**Homo sapiens SLC19A1 (Reduced folate transporter) (entries 1 to 161 of 322)**

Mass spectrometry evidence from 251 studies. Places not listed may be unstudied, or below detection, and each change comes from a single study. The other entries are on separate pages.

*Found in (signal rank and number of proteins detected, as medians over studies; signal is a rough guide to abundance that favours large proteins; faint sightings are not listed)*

- 1321N1 cells; rank 1600 of 11000 (1 study)
- A673 cells; rank 2200 of 6300 (1 study)
- Kasumi-1 cells; rank 1800 of 4500 (1 study)
- blood; rank 1800 of 3400 (1 study)
- prostate cancer organoids; rank 2600 of 7100 (1 study)
- HEL cells; rank 2300 of 5500 (1 study)
- HEK293 Flp-In cells; rank 3200 of 8400 (1 study)
- GSC456 glioblastoma stem cells; rank 3000 of 7000 (1 study)
- OCI-AML2 cells; rank 2800 of 6100 (1 study)
- UT-7 cells; rank 2700 of 5900 (1 study)
- Flp-In T-REx 293 cells; rank 3300 of 8300 (1 study)
- Ewing sarcoma cells; rank 3100 of 7300 (1 study)
- LS174T cells; rank 2800 of 6000 (1 study)
- H460 cells; rank 3000 of 6500 (1 study)
- SNU-C5 cells (Homo sapiens with Escherichia coli); rank 3600 of 9100 (1 study)
- Ishikawa cells; rank 3100 of 6800 (1 study)
- HCT116 cells; rank 3200 of 7300 (12 studies, middle half 2700 to 3900)
- HL-60 cells; rank 2900 of 5700 (1 study)
- SNU-C5 cells; rank 3500 of 8000 (1 study)
- CD4+ T cells; rank 3500 of 7700 (2 studies, 2200 to 4800)
- Caki-1 cells; rank 2300 of 3400 (1 study)
- Mono-Mac-6 cells; rank 3100 of 6000 (1 study)
- retinal pigment epithelium; rank 3400 of 7100 (1 study)
- K562 cells; rank 3400 of 7100 (15 studies, middle half 3200 to 4400)
- 1BR3-hTERT cells; rank 3500 of 7400 (1 study)
- HEK293T cells; rank 3500 of 7200 (15 studies, middle half 2400 to 4700)
- HepG2 cells; rank 3700 of 7900 (10 studies, middle half 3200 to 5200)
- SEM cells; rank 3800 of 8100 (1 study)
- T-REx-293 cells; rank 3600 of 7100 (2 studies, 3300 to 3800)
- embryoid bodies; rank 3600 of 7200 (1 study)
- giant cell tumor of bone cells; rank 3600 of 7000 (1 study)
- RKO cells; rank 3600 of 7000 (1 study)
- SET-2 cells; rank 3300 of 5900 (1 study)
- osteosarcoma cells; rank 3600 of 7100 (1 study)
- MCF7 and T47D cells; rank 3700 of 7400 (1 study)
- MIA PaCa-2 cells; rank 3500 of 6500 (4 studies, 2500 to 4600)
- MOLT-4 cells; rank 3100 of 5000 (1 study)
- DU145 cells; rank 3500 of 6200 (2 studies, 2600 to 4400)
- jejunal enterocytes; rank 3500 of 6200 (1 study)
- A549-ACE2 cells (Homo sapiens with Severe acute respiratory syndrome coronavirus 2); rank 3600 of 6300 (1 study)
- Caco-2 cells; rank 3800 of 7100 (2 studies, 3000 to 4600)
- THP-1 cells; rank 3600 of 6200 (3 studies, 2700 to 4200)
- A431 cells; rank 4100 of 8000 (2 studies, 3600 to 4600)
- MM.1S cells; rank 3800 of 6800 (3 studies, 2700 to 5600)
- NCI-H2030 cells; rank 4100 of 7900 (1 study)
- HMy2.C1R cells; rank 4000 of 7700 (1 study)
- NCI-H1975 cells; rank 4100 of 7900 (1 study)
- PLB-985 cells; rank 3600 of 5900 (1 study)
- HEK293 cells; rank 4000 of 7100 (17 studies, middle half 2900 to 4400)
- VCaP cells; rank 3700 of 6300 (2 studies, 2900 to 4600)
- MM6 cells; rank 3600 of 5900 (1 study)
- A549-ACE2 cells; rank 3700 of 6300 (1 study)
- U937 cells; rank 3600 of 5800 (3 studies, 3300 to 4700)
- K029A cells; rank 3800 of 6300 (1 study)
- Jurkat cells; rank 4400 of 8400 (3 studies, 1900 to 5600)
- HAP1 cells; rank 4100 of 7200 (8 studies, middle half 3400 to 4800)
- MCF7 cells; rank 4100 of 7300 (10 studies, middle half 3800 to 4600)
- Huh7 cells; rank 4200 of 7600 (5 studies, 2900 to 4900)
- BE(2)-C cells; rank 4200 of 7400 (1 study)
- Flp-In 293 cells; rank 4300 of 7700 (1 study)
- ovarian clear cell carcinoma cells; rank 3800 of 6100 (1 study)
- BLM cells; rank 4300 of 7700 (1 study)
- HPAC cells; rank 3800 of 6100 (1 study)
- HT-1080 cells; rank 4500 of 8500 (2 studies)
- KG-1a cells; rank 3800 of 6000 (1 study)
- NB4 cells; rank 3900 of 6000 (1 study)
- bone marrow mesenchymal stem cells; rank 4200 of 7100 (1 study)
- NB1 cells; rank 4600 of 8300 (2 studies, 3100 to 6100)
- LPS141 cells; rank 4600 of 8200 (1 study)
- SK-MEL-147 cells; rank 4500 of 8000 (1 study)
- ML-2 cells; rank 3900 of 5800 (1 study)
- KG-1 cells; rank 4000 of 6000 (1 study)
- SW1463 cells; rank 4800 of 8600 (1 study)
- SW480 cells; rank 4200 of 6700 (4 studies, 3800 to 4800)
- SIG-M5 cells; rank 3900 of 5800 (1 study)
- A549 cells; rank 4000 of 6000 (2 studies, 3800 to 4300)
- MDA-MB-468 cells; rank 5500 of 11000 (1 study)
- Huh7 cells (Homo sapiens with SARS coronavirus); rank 4200 of 6500 (1 study)
- AML cells; rank 4300 of 6600 (1 study)
- Caco-2 cells (Homo sapiens with Severe acute respiratory syndrome coronavirus 2); rank 4500 of 7400 (1 study)
- foreskin fibroblasts; rank 4500 of 7200 (1 study)
- Huh7 cells (Homo sapiens with Severe acute respiratory syndrome coronavirus 2); rank 4600 of 7600 (1 study)
- Calu-3 cells; rank 4600 of 7400 (1 study)
- Calu-3 cells (Homo sapiens with Severe acute respiratory syndrome coronavirus 2); rank 4600 of 7400 (1 study)
- IMR-90 cells; rank 4600 of 7500 (1 study)
- osteoblasts; rank 4500 of 7100 (1 study)
- A549 cells (Homo sapiens with Simian adenovirus Y25 with Severe acute respiratory syndrome coronavirus 2); rank 4300 of 6400 (1 study)
- 293T cells; rank 4700 of 7600 (1 study)
- embryonic stem cells; rank 5200 of 9300 (2 studies, 4800 to 5700)
- SUM159PT cells; rank 4600 of 7200 (1 study)
- 293T cells (Homo sapiens with Severe acute respiratory syndrome coronavirus 2); rank 4800 of 7600 (1 study)
- SK-MEL-28 cells; rank 5700 of 11000 (1 study)
- BT-549 cells; rank 4700 of 7500 (1 study)
- GP2d cells; rank 4500 of 6700 (1 study)
- induced pluripotent stem cells; rank 4900 of 7900 (5 studies, 2000 to 6400)
- NCI-H1568 cells; rank 4700 of 7200 (1 study)
- NALM-6 cells; rank 5000 of 8100 (1 study)
- lymphoma cell lines; rank 5300 of 9100 (1 study)
- LNCaP cells; rank 4600 of 6700 (3 studies, 2500 to 5900)
- OVCAR-8 cells; rank 4600 of 6600 (1 study)
- SW620 cells; rank 5000 of 7900 (1 study)
- KM12C cells; rank 4600 of 6800 (1 study)
- SH-SY5Y cells; rank 4700 of 7000 (3 studies, 2500 to 5200)
- PSN1 cells; rank 5300 of 8900 (1 study)
- cultured breast cell line; rank 4700 of 6900 (1 study)
- U2OS cells; rank 4900 of 7400 (3 studies, 3700 to 5400)
- mesenchymal stem cells; rank 4700 of 6800 (1 study)
- A375 cells; rank 5400 of 9000 (1 study)
- cultured cancer cells; rank 5200 of 8300 (1 study)
- prostate cancer cells; rank 5700 of 9600 (1 study)
- SK-MEL-2 cells; rank 5200 of 8000 (1 study)
- SK-N-BE(2) cells; rank 5100 of 7600 (1 study)
- COR-L24 cells; rank 5400 of 8500 (1 study)
- BT-20 cells; rank 5400 of 8100 (1 study)
- LS180 cells; rank 6300 of 11000 (1 study)
- JJN-3 cells; rank 5600 of 8400 (1 study)
- KYSE-270 cells; rank 5600 of 8300 (1 study)
- PC-3 cells; rank 5700 of 8300 (2 studies, 5200 to 6300)
- HT-29 cells; rank 6100 of 9100 (3 studies, 3000 to 6200)
- NCI-H929 cells; rank 5900 of 8500 (1 study)

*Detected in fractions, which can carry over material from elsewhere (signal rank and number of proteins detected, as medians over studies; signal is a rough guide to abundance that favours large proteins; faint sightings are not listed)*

- T128 cells, cell surface; rank 110 of 2800 (1 study)
- REH cells, cell surface; rank 99 of 2300 (1 study)
- HEK293T cells, lysosomes; rank 150 of 2600 (1 study)
- MIA PaCa-2 cells, cell surface; rank 140 of 1300 (1 study)
- B-ALL cell lines, cell surface; rank 140 of 750 (1 study)
- KOPN-8 cells, cell surface; rank 240 of 2100 (1 study)
- SEM cells, cell surface; rank 260 of 2400 (1 study)
- BJAB cells, cell surface; rank 180 of 940 (1 study)
- BEL-1 cells, cell surface; rank 310 of 2300 (1 study)
- THP-1 cells, cell surface; rank 160 of 540 (1 study)
- myeloma cell lines, cell surface; rank 200 of 850 (1 study)
- EBV B lymphoblastoid cells, cell surface; rank 400 of 2700 (1 study)
- SUP-B15 cells, cell surface; rank 380 of 2300 (1 study)
- RS4;11 cells, cell surface; rank 430 of 2600 (1 study)
- TOM-1 cells, cell surface; rank 440 of 2300 (1 study)
- MM.1S cells, cell surface; rank 520 of 2900 (1 study)
- ARH-77 cells, cell surface; rank 490 of 2500 (1 study)
- PANC-1 cells, cell surface; rank 390 of 1400 (1 study)
- RPMI 8226 cells, cell surface; rank 560 of 2900 (2 studies, 490 to 640)
- BV-173 cells, cell surface; rank 580 of 2500 (1 study)
- A549 cells, early endosomes (Homo sapiens with Influenza A virus); rank 1100 of 7400 (1 study)
- A549 cells, late endosomes (Homo sapiens with Influenza A virus); rank 1100 of 7200 (1 study)
- AMO-1 cells, cell surface; rank 690 of 2600 (1 study)
- neuroblastoma xenograft, plasma membrane; rank 960 of 4500 (1 study)
- K562 cells, lysosomes; rank 880 of 3700 (1 study)
- L363 cells, cell surface; rank 800 of 3000 (1 study)
- metastatic melanoma tissue, extracellular vesicles; rank 1200 of 6000 (1 study)
- HEK293T cells, extracellular vesicles; rank 920 of 3400 (2 studies, 720 to 1100)
- cerebral cortex, microvessels; rank 1700 of 6100 (1 study)
- HEK293 cells, mitochondria; rank 1900 of 7000 (2 studies, 1800 to 2000)

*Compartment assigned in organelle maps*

- plasma membrane; U2OS cells, HCC827 cells, NCI-H322 cells, HEK293 cells, iNeurons

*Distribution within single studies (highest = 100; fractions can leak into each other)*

- BT-549 cells 100, HCC1954 cells 62, HCC1569 cells 52, MCF7 cells 48, down to HCC70 cells 37
- BT-549 cells 100, HCC2157 cells 54, MDA-MB-468 cells 50, HCC1599 cells 42, down to MDA-MB-231 cells 18
- induced pluripotent stem cells 100, embryoid bodies 59, foreskin fibroblasts 40
- REH cells cell surface 100, SEM cells cell surface 27, KOPN-8 cells cell surface 24, BEL-1 cells cell surface 20, down to BV-173 cells cell surface 9
- UT-7 cells 100, HL-60 cells 88, OCI-AML2 cells 84, Mono-Mac-6 cells 75, down to ME-1 cells 14
- HEK293T cells 100, SK-N-AS cells 78, Jurkat cells 72, CAL-33 cells 38
- MCF7 cells 100, NCI-H2030 cells 88, NCI-H1975 cells 88, BLM cells 76, down to SK-MEL-2 cells 48
- fractions of neural stem cells: nucleus 100, whole 66, cytosol 44
- fractions of HEK293T cells: REEP5-positive ER membrane vesicles 100, microsomes 61, whole 21

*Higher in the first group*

- DZNep vs vehicle, mock-infected, in human A549-ACE2 cells: quantified only in mock DZNep (n=4)